Title: Sus scrofa AKAP12 (A-kinase anchoring protein 12)

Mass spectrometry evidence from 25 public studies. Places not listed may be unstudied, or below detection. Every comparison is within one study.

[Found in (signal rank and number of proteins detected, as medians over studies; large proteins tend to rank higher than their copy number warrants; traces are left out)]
- endometrium | rank 41 of 5100 (1 study)
- airway leukocytes | rank 64 of 2400 (1 study)
- lung | rank 220 of 4200 (2 studies, 140 to 300)
- skeletal muscle | rank 110 of 780 (1 study)
- lung lower lobe | rank 270 of 3200 (1 study)
- lung upper lobe | rank 280 of 2900 (1 study)
- anterior pituitary cells | rank 410 of 6400 (1 study)
- lung | rank 300 of 2800 (2 studies, 170 to 440)
- longissimus dorsi muscle | rank 430 of 5100 (1 study)
- right ventricle | rank 590 of 5000 (1 study)
- right atrium | rank 610 of 5200 (1 study)
- caudate nucleus | rank 640 of 5100 (1 study)
- cerebral cortex | rank 610 of 4600 (1 study)
- left ventricle | rank 650 of 5000 (1 study)
- left atrium | rank 690 of 5200 (1 study)
- jejunum (Sus scrofa domesticus with Porcine epidemic diarrhea virus) | rank 580 of 1300 (1 study)
- fermented sausage (Sus scrofa with Lactococcus lactis) | rank 760 of 1900 (1 study)
- breast | rank 870 of 2200 (1 study)
- heart left ventricle | rank 1100 of 3500 (1 study)
- kidney | rank 1400 of 3300 (1 study)
- pancreas | rank 2000 of 6500 (2 studies, 2000 to 2100)
- heart | rank 1200 of 2400 (1 study)
- skeletal muscle | rank 1800 of 3000 (1 study)
- distal colon | rank 1900 of 3200 (1 study)
- cecum | rank 2100 of 3500 (1 study)
- pancreatic ductal organoids | rank 4000 of 8300 (1 study)
- granulosa cells | rank 2900 of 4300 (1 study)
- liver | rank 3500 of 5600 (1 study)
- pituitary gland | rank 4100 of 6400 (1 study)

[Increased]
- PEDV infection vs uninfected control — jejunum of 7-day-old piglets — 2.1-fold (n=7)

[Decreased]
- 6 months vs 0 months old, large-body Lijiang pigs — longissimus dorsi muscle of large-body Lijiang pigs — 2.1-fold (n=3)
- 6 months vs 0 months old, small-body Lijiang pigs — longissimus dorsi muscle of small-body Lijiang pigs — 2.2-fold (n=3)